Title: Secretogranin-3 (scg3), Danio rerio

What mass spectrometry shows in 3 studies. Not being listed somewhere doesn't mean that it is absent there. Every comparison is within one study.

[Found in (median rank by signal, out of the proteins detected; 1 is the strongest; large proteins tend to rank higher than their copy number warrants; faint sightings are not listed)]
- brain | #150 of 800 (1 study)
- retina | #330 of 1300 (1 study)
- eye | #1200 of 2700 (1 study)